**LOC100806646, Alpha-1,4 glucan phosphorylase in Glycine max**

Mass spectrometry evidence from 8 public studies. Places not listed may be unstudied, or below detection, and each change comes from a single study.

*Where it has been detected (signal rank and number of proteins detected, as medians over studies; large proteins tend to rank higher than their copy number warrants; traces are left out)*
- miso (microbial community with Glycine max)  no. 180 of 1200 (1 study)
- root  no. 460 of 5500 (1 study)
- leaf  no. 270 of 1900 (3 studies, 270 to 1100)
- alternative protein food  no. 490 of 4300 (1 study)
- tofu  no. 310 of 1300 (1 study)
- radicle  no. 900 of 3100 (1 study)
- seed  no. 1300 of 3500 (1 study)

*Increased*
- first trifoliate leaves of soybean (Williams 82) seedlings grown hydroponically | low phosphate vs high phosphate | 1.6-fold (n=3)